# XP_003124018.1 (heterogeneous nuclear ribonucleoprotein A0), Sus scrofa

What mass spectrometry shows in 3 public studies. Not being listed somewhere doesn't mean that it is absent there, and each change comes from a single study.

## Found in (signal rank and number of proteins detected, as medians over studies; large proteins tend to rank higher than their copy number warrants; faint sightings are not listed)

- muscle satellite cells | rank 820 of 2700 (1 study)
- skeletal muscle | rank 1100 of 2100 (1 study)
- skeletal muscle (upper arm) | rank 980 of 1600 (1 study)
- heart | rank 1000 of 1700 (1 study)
- skeletal muscle (thigh) | rank 1100 of 1700 (1 study)